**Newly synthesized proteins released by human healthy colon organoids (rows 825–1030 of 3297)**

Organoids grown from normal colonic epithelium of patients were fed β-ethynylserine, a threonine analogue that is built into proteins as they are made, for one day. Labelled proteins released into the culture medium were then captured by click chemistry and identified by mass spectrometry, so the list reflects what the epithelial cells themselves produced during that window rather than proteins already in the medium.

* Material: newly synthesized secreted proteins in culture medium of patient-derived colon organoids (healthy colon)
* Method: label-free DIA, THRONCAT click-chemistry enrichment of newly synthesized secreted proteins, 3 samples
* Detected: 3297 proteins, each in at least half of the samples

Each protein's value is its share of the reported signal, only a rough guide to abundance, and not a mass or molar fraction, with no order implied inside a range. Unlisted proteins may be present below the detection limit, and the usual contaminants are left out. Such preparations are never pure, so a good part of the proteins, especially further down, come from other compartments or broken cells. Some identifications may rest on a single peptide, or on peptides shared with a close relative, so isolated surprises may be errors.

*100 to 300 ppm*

| gene | accession | description | annotated in |
| --- | --- | --- | --- |
| AAMP | Q13685 | Angio-associated migratory cell protein | cell membrane and cytoplasm |
| AKR1A1 | P14550 | Aldo-keto reductase family 1 member A1 | cytoplasm and cytosol |
| ARL3 | P36405 | ADP-ribosylation factor-like protein 3 | Golgi and cytoplasm |
| C1GALT1C1 | Q96EU7 | C1GALT1-specific chaperone 1 | membrane |
| C4A.1 | C4A.1 |  |  |
| CADM4 | Q8NFZ8 | Cell adhesion molecule 4 | membrane |
| CDV3 | Q9UKY7 | Protein CDV3 homolog | cytoplasm |
| CORO1C | Q9ULV4 | Coronin-1C | cell membrane and cell projection |
| CS | O75390 | Citrate synthase, mitochondrial | mitochondrion |
| CX3CL1 | P78423 | Fractalkine | cell membrane and secreted |
| DDAH1.1 | DDAH1.1 |  |  |
| DYNLRB1.1 | DYNLRB1.1 |  |  |
| EIF1.1 | EIF1.1 |  |  |
| EIF3I | Q13347 | Eukaryotic translation initiation factor 3 subunit I | cytoplasm |
| EPS15L1 | Q9UBC2 | Epidermal growth factor receptor substrate 15-like 1 | cell membrane and nucleus |
| FBP1 | P09467 | Fructose-1,6-bisphosphatase 1 |  |
| FKBP4 | Q02790 | Peptidyl-prolyl cis-trans isomerase FKBP4 | cytoplasm and cytosol |
| GDI1 | P31150 | Rab GDP dissociation inhibitor alpha | cytoplasm and Golgi |
| HPRT1 | P00492 | Hypoxanthine-guanine phosphoribosyltransferase | cytoplasm |
| INA.1 | INA.1 |  |  |
| JPT1 | Q9UK76 | Jupiter microtubule associated homolog 1 | nucleus and cytoplasm |
| LMO7 | Q8WWI1 | LIM domain only protein 7 |  |
| MDK | P21741 | Midkine | secreted |
| MFAP2 | P55001 | Microfibrillar-associated protein 2 | secreted and extracellular space |
| MGST2 | Q99735 | Microsomal glutathione S-transferase 2 | endoplasmic reticulum and microsome membrane |
| MTPN | P58546 | Myotrophin | cytoplasm and nucleus |
| NIT2 | Q9NQR4 | Omega-amidase NIT2 | cytoplasm |
| NOTUM | Q6P988 | Palmitoleoyl-protein carboxylesterase NOTUM | secreted |
| NPEPPS.1 | NPEPPS.1 |  |  |
| NRP1 | O14786 | Neuropilin-1 | secreted and mitochondrion |
| NUDT21 | O43809 | Cleavage and polyadenylation specificity factor subunit 5 | nucleus and cytoplasm |
| OLA1 | Q9NTK5 | Obg-like ATPase 1 | cytoplasm and nucleus |
| PA2G4 | Q9UQ80 | Proliferation-associated protein 2G4 | cytoplasm and nucleus |
| PAFAH1B1 | P43034 | Platelet-activating factor acetylhydrolase IB subunit beta | cytoplasm and cytoskeleton |
| PARP1 | P09874 | Poly [ADP-ribose] polymerase 1 | chromosome and nucleus |
| PEPD | P12955 | Xaa-Pro dipeptidase |  |
| PFDN1 | O60925 | Prefoldin subunit 1 |  |
| PITPNA | Q00169 | Phosphatidylinositol transfer protein alpha isoform | cytoplasm and nucleus |
| PLXNB2 | O15031 | Plexin-B2 | cell membrane |
| PREP | P48147 | Prolyl endopeptidase | cytoplasm |
| PSMA2 | P25787 | Proteasome subunit alpha type-2 | cytoplasm and nucleus |
| PSMB8 | P28062 | Proteasome subunit beta type-8 | cytoplasm and nucleus |
| PUF60 | Q9UHX1 | Poly(U)-binding-splicing factor PUF60 | nucleus |
| RAB1A.1 | RAB1A.1 |  |  |
| RNPEP | Q9H4A4 | Aminopeptidase B | secreted |
| RPL31 | P62899 | Large ribosomal subunit protein eL31 | cytoplasm |
| RPS11 | P62280 | Small ribosomal subunit protein uS17 | cytoplasm and nucleus |
| RPS3 | P23396 | Small ribosomal subunit protein uS3 | cytoplasm and nucleus |
| RRM2 | P31350 | Ribonucleoside-diphosphate reductase subunit M2 | cytoplasm and nucleus |
| SDC4 | P31431 | Syndecan-4 | membrane and secreted |
| SDCBP2 | Q9H190 | Syntenin-2 | cytoplasm and nucleus |
| SELENBP1 | Q13228 | Methanethiol oxidase | nucleus and cytoplasm |
| SPTAN1 | Q13813 | Spectrin alpha chain, non-erythrocytic 1 | cytoplasm and cytoskeleton |
| ST6GAL1 | P15907 | Beta-galactoside alpha-2,6-sialyltransferase 1 | Golgi and secreted |
| TOLLIP | Q9H0E2 | Toll-interacting protein | cytoplasm and endosome |
| VDAC2 | P45880 | Non-selective voltage-gated ion channel VDAC2 | mitochondrion and membrane |
| VEGFA | P15692 | Vascular endothelial growth factor A, long form | cytoplasm and nucleus |
| VNN1 | O95497 | Pantetheinase | cell membrane |
| XRCC6 | P12956 | X-ray repair cross-complementing protein 6 | nucleus and chromosome |
| YWHAH | Q04917 | 14-3-3 protein eta |  |

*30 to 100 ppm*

| gene | accession | protein | annotated in |
| --- | --- | --- | --- |
| ABHD14B | Q96IU4 | Putative protein-lysine deacylase ABHD14B | cytoplasm and nucleus |
| ACTN1.5 | ACTN1.5 |  |  |
| ACY1 | Q03154 | Aminoacylase-1 | cytoplasm |
| AHSA1 | O95433 | Activator of 90 kDa heat shock protein ATPase homolog 1 | cytoplasm and cytosol |
| AKR1B10 | O60218 | Aldo-keto reductase family 1 member B10 | lysosome and secreted |
| AKR1C1.1 | AKR1C1.1 |  |  |
| ARPC3 | O15145 | Actin-related protein 2/3 complex subunit 3 | cytoplasm and cytoskeleton |
| ATP5IF1 | Q9UII2 | ATPase inhibitor, mitochondrial | mitochondrion |
| ATP6V1A | P38606 | V-type proton ATPase catalytic subunit A | cytoplasm and cytosol |
| B4GALT4 | O60513 | Beta-1,4-galactosyltransferase 4 | Golgi and secreted |
| BAX | Q07812 | Apoptosis regulator BAX | mitochondrion and cytoplasm |
| BHMT.1 | BHMT.1 |  |  |
| BLVRB | P30043 | Flavin reductase (NADPH) | cytoplasm |
| C1QBP | Q07021 | Complement component 1 Q subcomponent-binding protein, mitochondrial | mitochondrion and nucleus |
| CALR | P27797 | Calreticulin | endoplasmic reticulum and cytoplasm |
| CAPG | P40121 | Macrophage-capping protein | nucleus and cytoplasm |
| CAPZA2 | P47755 | F-actin-capping protein subunit alpha-2 |  |
| CCT6A | P40227 | T-complex protein 1 subunit zeta | cytoplasm |
| CD46 | P15529 | Membrane cofactor protein | cytoplasmic vesicle and secretory vesicle |
| CD58 | P19256 | Lymphocyte function-associated antigen 3 | cell membrane |
| CDC42.1 | CDC42.1 |  |  |
| CDH11 | P55287 | Cadherin-11 | cell membrane |
| CLINT1 | Q14677 | Clathrin interactor 1 | cytoplasm and perinuclear region |
| CMBL | Q96DG6 | Carboxymethylenebutenolidase homolog | cytoplasm and cytosol |
| COA4 | Q9NYJ1 | Cytochrome c oxidase assembly factor 4 homolog, mitochondrial | mitochondrion |
| CRABP1 | P29762 | Cellular retinoic acid-binding protein 1 | cytoplasm |
| CRIM1 | Q9NZV1 | Cysteine-rich motor neuron 1 protein | secreted and cell membrane |
| CXCL5.1 | CXCL5.1 |  |  |
| DDX5 | P17844 | Probable ATP-dependent RNA helicase DDX5 | nucleus and nucleolus |
| DPP3 | Q9NY33 | Dipeptidyl peptidase 3 | cytoplasm and cytosol |
| ERO1A | Q96HE7 | ERO1-like protein alpha | endoplasmic reticulum and Golgi |
| EXT1 | Q16394 | Exostosin-1 | Golgi and endoplasmic reticulum |
| EXT2 | Q93063 | Exostosin-2 | Golgi and endoplasmic reticulum |
| F3 | P13726 | Tissue factor | membrane and secreted |
| FAH | P16930 | Fumarylacetoacetase |  |
| FAM83H | Q6ZRV2 | Protein FAM83H | cytoplasm and cytoskeleton |
| FDPS | P14324 | Farnesyl pyrophosphate synthase | cytoplasm |
| FHL2 | Q14192 | Four and a half LIM domains protein 2 | cytoplasm and nucleus |
| FKBP2 | P26885 | Peptidyl-prolyl cis-trans isomerase FKBP2 | endoplasmic reticulum |
| FUT3.1 | FUT3.1 |  |  |
| G3BP1 | Q13283 | Ras GTPase-activating protein-binding protein 1 | cytoplasm and cytosol |
| GALM | Q96C23 | Galactose mutarotase | cytoplasm |
| GALNT1.1 | GALNT1.1 |  |  |
| GANAB | Q14697 | Neutral alpha-glucosidase AB | endoplasmic reticulum and Golgi |
| GLUL | P15104 | Glutamine synthetase | cytoplasm and cytosol |
| GNB1 | P62873 | Guanine nucleotide-binding protein G(I)/G(S)/G(T) subunit beta-1 |  |
| GPA33 | Q99795 | Cell surface A33 antigen | membrane |
| HLA-E | P13747 | HLA class I histocompatibility antigen, alpha chain E | cell membrane and Golgi |
| HNRNPA1.1 | HNRNPA1.1 |  |  |
| HNRNPA3 | P51991 | Heterogeneous nuclear ribonucleoprotein A3 | nucleus |
| HNRNPAB | Q99729 | Heterogeneous nuclear ribonucleoprotein A/B | nucleus and cytoplasm |
| HNRNPR | O43390 | Heterogeneous nuclear ribonucleoprotein R | nucleus and microsome |
| HNRNPU | Q00839 | Heterogeneous nuclear ribonucleoprotein U | nucleus and chromosome |
| HP.1 | HP.1 |  |  |
| HSPA13 | P48723 | Heat shock 70 kDa protein 13 | microsome and endoplasmic reticulum |
| IFI30 | P13284 | Gamma-interferon-inducible lysosomal thiol reductase | secreted and lysosome |
| IGLL5 | B9A064 | Immunoglobulin lambda-like polypeptide 5 | secreted |
| IL1RN | P18510 | Interleukin-1 receptor antagonist protein | secreted and cytoplasm |
| ILF2 | Q12905 | Interleukin enhancer-binding factor 2 | nucleus and nucleolus |
| IMPDH2 | P12268 | Inosine-5'-monophosphate dehydrogenase 2 | cytoplasm and nucleus |
| IQGAP1 | P46940 | Ras GTPase-activating-like protein IQGAP1 | cell membrane and nucleus |
| ITM2B | Q9Y287 | Integral membrane protein 2B | Golgi and cell membrane |
| L1CAM | P32004 | Neural cell adhesion molecule L1 | cell membrane and cell projection |
| LACTB2 | Q53H82 | Endoribonuclease LACTB2 | mitochondrion |
| LAMC2 | Q13753 | Laminin subunit gamma-2 | secreted and extracellular space |
| LAMTOR3 | Q9UHA4 | Ragulator complex protein LAMTOR3 | late endosome membrane |
| LRP8 | Q14114 | Low-density lipoprotein receptor-related protein 8 | cell membrane and secreted |
| MAN1A1 | P33908 | Mannosyl-oligosaccharide 1,2-alpha-mannosidase IA | Golgi |
| MAPK1 | P28482 | Mitogen-activated protein kinase 1 | cytoplasm and cytoskeleton |
| MAPK10 | P53779 | Mitogen-activated protein kinase 10 | cytoplasm and membrane |
| MAT1A | Q00266 | S-adenosylmethionine synthase isoform type-1 |  |
| MATN2 | O00339 | Matrilin-2 | secreted |
| ME1 | P48163 | NADP-dependent malic enzyme | cytoplasm |
| MPZL1 | O95297 | Myelin protein zero-like protein 1 | membrane |
| MT-CO2 | P00403 | Cytochrome c oxidase subunit 2 | mitochondrion |
| MUC1 | P15941 | Mucin-1 | apical cell membrane and secreted |
| MUC12 | Q9UKN1 | Mucin-12 | membrane |
| MUC2 | Q02817 | Mucin-2 | secreted |
| MYH14 | Q7Z406 | Myosin-14 |  |
| NANS | Q9NR45 | N-acetylneuraminate-9-phosphate synthase |  |
| NECTIN4 | Q96NY8 | Nectin-4 | cell membrane and cell junction |
| NID2 | Q14112 | Nidogen-2 | secreted and extracellular space |
| NONO.1 | NONO.1 |  |  |
| NUCKS1 | Q9H1E3 | Nuclear ubiquitous casein and cyclin-dependent kinase substrate 1 | nucleus and chromosome |
| OLFML2A | Q68BL7 | Olfactomedin-like protein 2A | secreted |
| OTUB1 | Q96FW1 | Ubiquitin thioesterase OTUB1 | cytoplasm |
| PCSK5 | Q92824 | Proprotein convertase subtilisin/kexin type 5 | secreted and endomembrane system |
| PDCD10 | Q9BUL8 | Programmed cell death protein 10 | cytoplasm and Golgi |
| PDCD6 | O75340 | Programmed cell death protein 6 | endoplasmic reticulum and cytoplasmic vesicle |
| PITPNA.1 | PITPNA.1 |  |  |
| PLD3 | Q8IV08 | 5'-3' exonuclease PLD3 | endoplasmic reticulum and lysosome |
| PLS1.1 | PLS1.1 |  |  |
| PPP2CA.1 | PPP2CA.1 |  |  |
| PPP2R1A | P30153 | Serine/threonine-protein phosphatase 2A 65 kDa regulatory subunit A alpha isoform | cytoplasm and nucleus |
| PRB3 | Q04118 | Basic salivary proline-rich protein 3 | secreted |
| PRH1 | P02810 | Salivary acidic proline-rich phosphoprotein 1/2 | secreted |
| PROCR | Q9UNN8 | Endothelial protein C receptor | membrane |
| PSAPL1 | Q6NUJ1 | Proactivator polypeptide-like 1 | secreted |
| PTMA | P06454 | Prothymosin alpha | nucleus |
| PTPA | Q15257 | Serine/threonine-protein phosphatase 2A activator | cytoplasm and nucleus |
| QPRT | Q15274 | Nicotinate-nucleotide pyrophosphorylase [carboxylating] |  |
| RBBP4 | Q09028 | Histone-binding protein RBBP4 | nucleus and chromosome |
| RBMX.1 | RBMX.1 |  |  |
| RCC2 | Q9P258 | Protein RCC2 | nucleus and nucleolus |
| RHOA.1 | RHOA.1 |  |  |
| RPL11 | P62913 | Large ribosomal subunit protein uL5 | nucleus and nucleolus |
| RPL17 | P18621 | Large ribosomal subunit protein uL22 | cytoplasm |
| RPL4 | P36578 | Large ribosomal subunit protein uL4 | cytoplasm |
| RPL7A | P62424 | Large ribosomal subunit protein eL8 | cytoplasm |
| RPN1 | P04843 | Dolichyl-diphosphooligosaccharide--protein glycosyltransferase subunit 1 | endoplasmic reticulum and melanosome |
| RPS18 | P62269 | Small ribosomal subunit protein uS13 | cytoplasm |
| RPS19 | P39019 | Small ribosomal subunit protein eS19 | cytoplasm and nucleus |
| RPS8 | P62241 | Small ribosomal subunit protein eS8 | cytoplasm and membrane |
| SARNP | P82979 | SAP domain-containing ribonucleoprotein | nucleus |
| SDC1 | P18827 | Syndecan-1 | membrane and secreted |
| SDR9C7 | Q8NEX9 | Short-chain dehydrogenase/reductase family 9C member 7 | cytoplasm |
| SERPINA12 | Q8IW75 | Serpin A12 | secreted |
| SERPINB7 | O75635 | Serpin B7 | cytoplasm |
| SERPINE1 | P05121 | Plasminogen activator inhibitor 1 | secreted |
| SERPINE2 | P07093 | Glia-derived nexin | secreted and extracellular space |
| SF1 | Q15637 | Splicing factor 1 | nucleus |
| SF3B2 | Q13435 | Splicing factor 3B subunit 2 | nucleus |
| SGCE | O43556 | Epsilon-sarcoglycan | cell membrane and sarcolemma |
| SIL1 | Q9H173 | Nucleotide exchange factor SIL1 | endoplasmic reticulum |
| SLIT1 | O75093 | Slit homolog 1 protein | secreted |
| SNRNP70 | P08621 | U1 small nuclear ribonucleoprotein 70 kDa | nucleus and nucleoplasm |
| SORL1 | Q92673 | Sortilin-related receptor | Golgi and endosome membrane |
| SPTBN1 | Q01082 | Spectrin beta chain, non-erythrocytic 1 | cytoplasm and cytoskeleton |
| SRSF3 | P84103 | Serine/arginine-rich splicing factor 3 | nucleus and cytoplasm |
| SUMO2 | P61956 | Small ubiquitin-related modifier 2 | nucleus and pml body |
| TBCA | O75347 | Tubulin-specific chaperone A | cytoplasm and cytoskeleton |
| THOP1 | P52888 | Thimet oligopeptidase | cytoplasm |
| TINAGL1 | Q9GZM7 | Tubulointerstitial nephritis antigen-like | secreted |
| TNFSF15 | O95150 | Tumor necrosis factor ligand superfamily member 15 | membrane and secreted |
| TPD52 | P55327 | Tumor protein D52 |  |
| TRIM29 | Q14134 | Tripartite motif-containing protein 29 | cytoplasm and lysosome |
| TUBA1A.5 | TUBA1A.5 |  |  |
| TUBB3.1 | TUBB3.1 |  |  |
| TXNL1 | O43396 | Thioredoxin-like protein 1 | cytoplasm and nucleus |
| UBAP2L | Q14157 | Ubiquitin-associated protein 2-like | nucleus and chromosome |
| UBE2K | P61086 | Ubiquitin-conjugating enzyme E2 K | cytoplasm |
| UBE2L3 | P68036 | Ubiquitin-conjugating enzyme E2 L3 | nucleus and cytoplasm |
| UGP2 | Q16851 | UTP--glucose-1-phosphate uridylyltransferase | cytoplasm |
| VDAC1 | P21796 | Non-selective voltage-gated ion channel VDAC1 | mitochondrion and cell membrane |
| YOD1 | Q5VVQ6 | Ubiquitin thioesterase OTU1 | cytoplasm |
| YWHAB.3 | YWHAB.3 |  |  |